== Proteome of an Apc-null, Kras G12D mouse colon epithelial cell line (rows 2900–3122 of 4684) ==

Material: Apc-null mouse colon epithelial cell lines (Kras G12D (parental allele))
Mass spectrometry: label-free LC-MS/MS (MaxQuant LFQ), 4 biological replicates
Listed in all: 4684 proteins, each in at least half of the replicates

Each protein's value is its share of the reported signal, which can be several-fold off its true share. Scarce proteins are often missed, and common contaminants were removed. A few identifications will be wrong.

Retinoblastoma-binding protein 5 (Rbbp5) [Q8BX09]: 19 ppm
Dedicator of cytokinesis protein 5 (Dock5) [B2RY04]: 19 ppm
U6 snRNA-associated Sm-like protein LSm1 (Lsm1) [Q8VC85]: 19 ppm
ATPase family AAA domain-containing protein 2 (Atad2) [Q8CDM1]: 19 ppm
Type 2 phosphatidylinositol 4,5-bisphosphate 4-phosphatase (Pip4p2) [Q9CZX7]: 19 ppm
THO complex subunit 5 homolog (Thoc5) [Q8BKT7]: 19 ppm
SRA stem-loop-interacting RNA-binding protein, mitochondrial (Slirp) [Q9D8T7]: 19 ppm
Large ribosomal subunit protein uL23m (Mrpl23) [O35972]: 19 ppm
Pleckstrin homology domain-containing family O member 2 (Plekho2) [Q8K124]: 19 ppm
Guanine nucleotide-binding protein subunit alpha-13 (Gna13) [P27601]: 19 ppm
MICOS complex subunit MIC13 (Micos13) [Q8R404]: 18 ppm
Proteasome inhibitor PI31 subunit (Psmf1) [Q8BHL8]: 18 ppm
Tyrosyl-DNA phosphodiesterase 2 (Tdp2) [Q9JJX7]: 18 ppm
Zinc finger protein 830 (Znf830) [Q8R1N0]: 18 ppm
Regulator of microtubule dynamics protein 3 (Rmdn3) [Q3UJU9]: 18 ppm
Inactive C-alpha-formylglycine-generating enzyme 2 (Sumf2) [Q8BPG6]: 18 ppm
Cytohesin-2 (Cyth2) [P63034]: 18 ppm
Transcription factor Sp3 (Sp3) [O70494]: 18 ppm, found in 3 of 4
THO complex subunit 3 (Thoc3) [Q8VE80]: 18 ppm
Interferon regulatory factor 3 (Irf3) [P70671]: 18 ppm
Histone chaperone ASF1B (Asf1b) [Q9DAP7]: 18 ppm
Thioredoxin, mitochondrial (Txn2) [P97493]: 18 ppm
Centromere-associated protein E (Cenpe) [Q6RT24]: 18 ppm
Tyrosine-protein kinase receptor UFO (Axl) [Q00993]: 18 ppm
Prostaglandin E synthase 2 (Ptges2) [Q8BWM0]: 18 ppm
Ras-related protein R-Ras (Rras) [P10833]: 18 ppm
Serine/threonine-protein kinase PLK1 (Plk1) [Q07832]: 18 ppm
Disks large-associated protein 4 (Dlgap4) [B1AZP2]: 18 ppm
AT-rich interactive domain-containing protein 1A (Arid1a) [A2BH40]: 18 ppm
DNA ligase 3 (Lig3) [P97386]: 18 ppm
Derlin-2 (Derl2) [Q8BNI4]: 18 ppm
Thioredoxin-related transmembrane protein 2 (Tmx2) [Q9D710]: 18 ppm
Exosome complex component CSL4 (Exosc1) [Q9DAA6]: 18 ppm
AP-2 complex subunit sigma (Ap2s1) [P62743]: 18 ppm
Splicing regulatory glutamine/lysine-rich protein 1 (Srek1) [Q8BZX4]: 18 ppm
Secretory carrier-associated membrane protein 2 (Scamp2) [Q9ERN0]: 18 ppm
Cyclin-dependent kinase 18 (Cdk18) [Q04899]: 18 ppm
BRI3-binding protein (Bri3bp) [Q8BXV2]: 18 ppm
DNA-directed RNA polymerase I subunit RPA2 (Polr1b) [P70700]: 18 ppm
Dymeclin (Dym) [Q8CHY3]: 18 ppm
Origin recognition complex subunit 2 (Orc2) [Q60862]: 18 ppm
Actin filament-associated protein 1 (Afap1) [Q80YS6]: 18 ppm
Inhibitor of nuclear factor kappa-B kinase subunit beta (Ikbkb) [O88351]: 18 ppm
Origin recognition complex subunit 3 (Orc3) [Q9JK30]: 18 ppm
Cytospin-A (Specc1l) [Q2KN98]: 18 ppm
Pre-mRNA-splicing regulator WTAP (Wtap) [Q9ER69]: 18 ppm
Polycomb protein Suz12 (Suz12) [Q80U70]: 18 ppm
N-acetylglucosamine-6-sulfatase (Gns) [Q8BFR4]: 18 ppm
Serine/arginine-rich splicing factor 4 (Srsf4) [Q8VE97]: 18 ppm
Cytosolic iron-sulfur assembly component 2B (Ciao2b) [Q9D187]: 18 ppm
Diablo IAP-binding mitochondrial protein (Diablo) [Q9JIQ3]: 18 ppm
RNA-binding protein 42 (Rbm42) [Q91V81]: 18 ppm
La-related protein 4B (Larp4b) [Q6A0A2]: 18 ppm
Fos-related antigen 2 (Fosl2) [P47930]: 18 ppm
Nipped-B-like protein (Nipbl) [Q6KCD5]: 18 ppm
Formin-binding protein 4 (Fnbp4) [Q6ZQ03]: 18 ppm
WD repeat-containing protein 18 (Wdr18) [Q4VBE8]: 18 ppm
NHS-like protein 3 (Nhsl3) [A2A7S8]: 18 ppm
Receptor-interacting serine/threonine-protein kinase 1 (Ripk1) [Q60855]: 18 ppm
Phosphofurin acidic cluster sorting protein 1 (Pacs1) [Q8K212]: 18 ppm
DDB1- and CUL4-associated factor 7 (Dcaf7) [P61963]: 18 ppm
Rho-associated protein kinase 1 (Rock1) [P70335]: 18 ppm
Taperin (Tprn) [A2AI08]: 18 ppm
DDB1- and CUL4-associated factor 8 (Dcaf8) [Q8N7N5]: 18 ppm
TGF-beta-activated kinase 1 and MAP3K7-binding protein 1 (Tab1) [Q8CF89]: 18 ppm
X-ray repair cross-complementing protein 6 (Xrcc6) [P23475]: 18 ppm
Pleckstrin homology domain-containing family F member 1 (Plekhf1) [Q3TB82]: 18 ppm
Kinesin-like protein KIF15 (Kif15) [Q6P9L6]: 18 ppm
Activated CDC42 kinase 1 (Tnk2) [O54967]: 17 ppm
Selenocysteine-specific elongation factor (Eefsec) [Q9JHW4]: 17 ppm
Ribosome biogenesis protein SLX9 homolog (Slx9) [P58468]: 17 ppm
Prolyl 4-hydroxylase subunit alpha-2 (P4ha2) [Q60716]: 17 ppm
Large ribosomal subunit protein bL28m (Mrpl28) [Q9D1B9]: 17 ppm
Fibronectin type III domain-containing protein 3B (Fndc3b) [Q6NWW9]: 17 ppm
Eukaryotic translation initiation factor 4E type 2 (Eif4e2) [Q8BMB3]: 17 ppm
Integrin-linked kinase-associated serine/threonine phosphatase 2C (Ilkap) [Q8R0F6]: 17 ppm
Integrator complex subunit 5 (Ints5) [Q8CHT3]: 17 ppm
Pogo transposable element with ZNF domain (Pogz) [Q8BZH4]: 17 ppm
Rab GTPase-binding effector protein 1 (Rabep1) [O35551]: 17 ppm
Gamma-tubulin complex component 3 (Tubgcp3) [P58854]: 17 ppm
Band 4.1-like protein 5 (Epb41l5) [Q8BGS1]: 17 ppm
Disco-interacting protein 2 homolog A (Dip2a) [Q8BWT5]: 17 ppm
Phosphomevalonate kinase (Pmvk) [Q9D1G2]: 17 ppm
E3 ubiquitin-protein ligase AMFR (Amfr) [Q9R049]: 17 ppm
Protein 4.1 (Epb41) [P48193]: 17 ppm
Polypeptide N-acetylgalactosaminyltransferase 2 (Galnt2) [Q6PB93]: 17 ppm
Polynucleotide 5'-hydroxyl-kinase NOL9 (Nol9) [Q3TZX8]: 17 ppm
Glycogenin-1 (Gyg1) [Q9R062]: 17 ppm
DNA-directed RNA polymerase II subunit RPB7 (Polr2g) [P62488]: 17 ppm
Probable arginine--tRNA ligase, mitochondrial (Rars2) [Q3U186]: 17 ppm
Kinesin light chain 2 (Klc2) [O88448]: 17 ppm
GMP reductase 1 (Gmpr) [Q9DCZ1]: 17 ppm, found in 3 of 4
Transmembrane emp24 domain-containing protein 4 (Tmed4) [Q8R1V4]: 17 ppm
Ectopic P granules protein 5 homolog (Epg5) [Q80TA9]: 17 ppm
B-cell CLL/lymphoma 7 protein family member B (Bcl7b) [Q921K9]: 17 ppm, found in 3 of 4
Mediator of RNA polymerase II transcription subunit 23 (Med23) [Q80YQ2]: 17 ppm
UDP-glucose 4-epimerase (Gale) [Q8R059]: 17 ppm
DCN1-like protein 5 (Dcun1d5) [Q9CXV9]: 17 ppm
Lipid droplet-regulating VLDL assembly factor AUP1 (Aup1) [P70295]: 17 ppm
Polycomb protein EED (Eed) [Q921E6]: 17 ppm
Protein XRP2 (Rp2) [Q9EPK2]: 17 ppm
Probable ATP-dependent RNA helicase DDX10 (Ddx10) [Q80Y44]: 17 ppm
Putative pre-mRNA-splicing factor ATP-dependent RNA helicase DHX32 (Dhx32) [Q8BZS9]: 17 ppm
Myocardin-related transcription factor B (Mrtfb) [P59759]: 17 ppm
Leucine-rich repeat protein SHOC-2 (Shoc2) [O88520]: 17 ppm
2-iminobutanoate/2-iminopropanoate deaminase (Rida) [P52760]: 17 ppm
ADP-ribosylation factor-like protein 8B (Arl8b) [Q9CQW2]: 17 ppm
RNA-binding motif, single-stranded-interacting protein 2 (Rbms2) [Q8VC70]: 17 ppm
Echinoderm microtubule-associated protein-like 3 (Eml3) [Q8VC03]: 17 ppm
Zinc finger CCCH domain-containing protein 11A (Zc3h11a) [Q6NZF1]: 17 ppm
Integrator complex subunit 13 (IntS13) [Q8QZV7]: 17 ppm
Uveal autoantigen with coiled-coil domains and ankyrin repeats (Uaca) [Q8CGB3]: 17 ppm
Neudesin (Nenf) [Q9CQ45]: 17 ppm
Dipeptidyl peptidase 9 (Dpp9) [Q8BVG4]: 17 ppm
Ubiquitin-like domain-containing CTD phosphatase 1 (Ublcp1) [Q8BGR9]: 17 ppm
Inhibitor of nuclear factor kappa-B kinase subunit alpha (Chuk) [Q60680]: 17 ppm
Transformation/transcription domain-associated protein (Trrap) [Q80YV3]: 17 ppm
CDK2-associated and cullin domain-containing protein 1 (Cacul1) [Q8R0X2]: 17 ppm
Nucleolar protein 8 (Nol8) [Q3UHX0]: 17 ppm
Solute carrier family 12 member 7 (Slc12a7) [Q9WVL3]: 17 ppm
Cdc42 effector protein 1 (Cdc42ep1) [Q91W92]: 17 ppm
Occludin (Ocln) [Q61146]: 17 ppm
Phospholipid-transporting ATPase 11C (Atp11c) [Q9QZW0]: 17 ppm
Small ribosomal subunit protein uS7m (Mrps7) [Q80X85]: 17 ppm, found in 3 of 4
Bromodomain-containing protein 4 (Brd4) [Q9ESU6]: 17 ppm
Phosphatidylinositol 4-kinase type 2-beta (Pi4k2b) [Q8CBQ5]: 17 ppm
SURP and G-patch domain-containing protein 1 (Sugp1) [Q8CH02]: 17 ppm
CDP-diacylglycerol--inositol 3-phosphatidyltransferase (Cdipt) [Q8VDP6]: 17 ppm
Ethanolamine-phosphate cytidylyltransferase (Pcyt2) [Q922E4]: 16 ppm
ERBB receptor feedback inhibitor 1 (Errfi1) [Q99JZ7]: 16 ppm
Cyclin-dependent kinases regulatory subunit 2 (Cks2) [P56390]: 16 ppm
Vacuolar protein-sorting-associated protein 36 (Vps36) [Q91XD6]: 16 ppm
Kin of IRRE-like protein 1 (Kirrel1) [Q80W68]: 16 ppm
Suppressor of tumorigenicity 14 protein homolog (St14) [P56677]: 16 ppm
Programmed cell death protein 2 (Pdcd2) [P46718]: 16 ppm
Serine/Arginine-related protein 53 (Rsrc1) [Q9DBU6]: 16 ppm
Ras-related protein Rab-31 (Rab31) [Q921E2]: 16 ppm
Flotillin-1 (Flot1) [O08917]: 16 ppm
BolA-like protein 1 (Bola1) [Q9D8S9]: 16 ppm
Serine/threonine-protein kinase N1 (Pkn1) [P70268]: 16 ppm
Active regulator of SIRT1 (Rps19bp1) [Q8C6B9]: 16 ppm
DNA topoisomerase 2-binding protein 1 (Topbp1) [Q6ZQF0]: 16 ppm
Vacuolar protein sorting-associated protein 37A (Vps37a) [Q8CHS8]: 16 ppm
Secretory carrier-associated membrane protein 3 (Scamp3) [O35609]: 16 ppm
Cyclin-K (Ccnk) [O88874]: 16 ppm
ATP-dependent RNA helicase SUPV3L1, mitochondrial (Supv3l1) [Q80YD1]: 16 ppm
Alpha-1,3/1,6-mannosyltransferase ALG2 (Alg2) [Q9DBE8]: 16 ppm
Integrator complex subunit 8 (Ints8) [Q80V86]: 16 ppm
DNA repair protein RAD51 homolog 1 (Rad51) [Q08297]: 16 ppm
Splicing factor 3A subunit 2 (Sf3a2) [Q62203]: 16 ppm
Large ribosomal subunit protein uL15m (Mrpl15) [Q9CPR5]: 16 ppm
E3 ubiquitin-protein ligase ZNF598 (Znf598) [Q80YR4]: 16 ppm
Dystroglycan 1 (Dag1) [Q62165]: 16 ppm
Small ribosomal subunit protein uS5m (Mrps5) [Q99N87]: 16 ppm
Adhesion G protein-coupled receptor L2 (Adgrl2) [Q8JZZ7]: 16 ppm
Acyl-CoA-binding domain-containing protein 5 (Acbd5) [Q5XG73]: 16 ppm
Mediator of RNA polymerase II transcription subunit 24 (Med24) [Q99K74]: 16 ppm
DDB1- and CUL4-associated factor 5 (Dcaf5) [Q80T85]: 16 ppm
DNA-directed RNA polymerase I subunit RPA49 (Polr1e) [Q8K202]: 16 ppm
Ribonuclease H2 subunit B (Rnaseh2b) [Q80ZV0]: 16 ppm
Leucine-rich repeat serine/threonine-protein kinase 1 (Lrrk1) [Q3UHC2]: 16 ppm
Protein arginine N-methyltransferase 3 (Prmt3) [Q922H1]: 16 ppm
Cytoplasmic 60S subunit biogenesis factor ZNF622 (Znf622) [Q91VY9]: 16 ppm
LEM domain-containing protein 2 (Lemd2) [Q6DVA0]: 16 ppm
Endothelial protein C receptor (Procr) [Q64695]: 16 ppm
Nuclear pore membrane glycoprotein 210 (Nup210) [Q9QY81]: 16 ppm
NEDD8 ultimate buster 1 (Nub1) [P54729]: 16 ppm
cGMP-dependent 3',5'-cyclic phosphodiesterase (Pde2a) [Q922S4]: 16 ppm
Arf-GAP with SH3 domain, ANK repeat and PH domain-containing protein 2 (Asap2) [Q7SIG6]: 16 ppm
Transport and Golgi organization protein 6 homolog (Tango6) [Q8C3S2]: 16 ppm
Histone-lysine N-methyltransferase EHMT2 (Ehmt2) [Q9Z148]: 16 ppm
FAST kinase domain-containing protein 5, mitochondrial (Fastkd5) [Q7TMV3]: 16 ppm
Nucleolar protein 9 (Nop9) [Q8BMC4]: 16 ppm
Histone chaperone ASF1A (Asf1a) [Q9CQE6]: 16 ppm
Thioredoxin domain-containing protein 9 (Txndc9) [Q9CQ79]: 16 ppm
Inverted formin-2 (Inf2) [Q0GNC1]: 16 ppm
Probable cytosolic iron-sulfur protein assembly protein CIAO1 (Ciao1) [Q99KN2]: 16 ppm
Carnosine N-methyltransferase (Carnmt1) [Q80UY1]: 16 ppm, found in 3 of 4
Polyhomeotic-like protein 2 (Phc2) [Q9QWH1]: 16 ppm
Ubiquitin-fold modifier-conjugating enzyme 1 (Ufc1) [Q9CR09]: 16 ppm
Negative elongation factor D (Nelfcd) [Q922L6]: 16 ppm
CDGSH iron-sulfur domain-containing protein 2 (Cisd2) [Q9CQB5]: 16 ppm
17S U2 SnRNP complex component HTATSF1 (Htatsf1) [Q8BGC0]: 16 ppm
Protein HEXIM1 (Hexim1) [Q8R409]: 16 ppm
Septin-10 (Septin10) [Q8C650]: 16 ppm
Pre-mRNA-splicing factor ISY1 homolog (Isy1) [Q69ZQ2]: 16 ppm
Serine/threonine-protein kinase Nek9 (Nek9) [Q8K1R7]: 16 ppm
Transcription factor Sp1 (Sp1) [O89090]: 16 ppm
Exocyst complex component 3 (Exoc3) [Q6KAR6]: 16 ppm
Complex I assembly factor TIMMDC1, mitochondrial (Timmdc1) [Q8BUY5]: 16 ppm
Ubiquitin carboxyl-terminal hydrolase CYLD (Cyld) [Q80TQ2]: 16 ppm
Queuine tRNA-ribosyltransferase accessory subunit 2 (Qtrt2) [B8ZXI1]: 16 ppm
CTP synthase 2 (Ctps2) [P70303]: 16 ppm
Scinderin (Scin) [Q60604]: 16 ppm
Mitotic interactor and substrate of PLK1 (Misp) [Q9D279]: 16 ppm
Gamma-aminobutyric acid receptor-associated protein-like 2 (Gabarapl2) [P60521]: 16 ppm
Tetratricopeptide repeat protein 39B (Ttc39b) [Q8BYY4]: 16 ppm
FERM, ARHGEF and pleckstrin domain-containing protein 1 (Farp1) [F8VPU2]: 16 ppm
Regulatory-associated protein of mTOR (Rptor) [Q8K4Q0]: 16 ppm
DnaJ homolog subfamily C member 5 (Dnajc5) [P60904]: 16 ppm
Calmodulin-regulated spectrin-associated protein 1 (Camsap1) [A2AHC3]: 15 ppm
Rho GTPase-activating protein 18 (Arhgap18) [Q8K0Q5]: 15 ppm
POU domain, class 2, transcription factor 1 (Pou2f1/Pou2f3/Pou2f2) [P25425]: 15 ppm
Lipoyl synthase, mitochondrial (Lias) [Q99M04]: 15 ppm
Protein tyrosine phosphatase type IVA 1 (Ptp4a1/Ptp4a2) [Q63739]: 15 ppm
Triple functional domain protein (Trio) [Q0KL02]: 15 ppm
Vacuolar protein sorting-associated protein 26C (Vps26c) [O35075]: 15 ppm
Protein phosphatase 1B (Ppm1b) [P36993]: 15 ppm
PAX-interacting protein 1 (Paxip1) [Q6NZQ4]: 15 ppm
Geranylgeranyl transferase type-2 subunit beta (Rabggtb) [P53612]: 15 ppm
Ubiquitin-conjugating enzyme E2 S (Ube2s) [Q921J4]: 15 ppm
Cell adhesion molecule 1 (Cadm1) [Q8R5M8]: 15 ppm
InaD-like protein (Patj) [Q63ZW7]: 15 ppm
COMM domain-containing protein 8 (Commd8) [Q9CZG3]: 15 ppm
Erbin (Erbin) [Q80TH2]: 15 ppm
Zinc transporter 7 (Slc30a7) [Q9JKN1]: 15 ppm
Fibroblast growth factor-binding protein 1 (Fgfbp1) [O70514]: 15 ppm, found in 3 of 4
N-alpha-acetyltransferase 40 (Naa40) [Q8VE10]: 15 ppm
Syntenin-2 (Sdcbp2) [Q99JZ0]: 15 ppm
Phosphatidylinositol-3,5-bisphosphate 3-phosphatase MTMR2 (Mtmr2) [Q9Z2D1]: 15 ppm
Germinal-center associated nuclear protein (Mcm3ap) [Q9WUU9]: 15 ppm
NADH dehydrogenase [ubiquinone] 1 beta subcomplex subunit 11, mitochondrial (Ndufb11) [O09111]: 15 ppm
Rab GTPase-binding effector protein 2 (Rabep2) [Q91WG2]: 15 ppm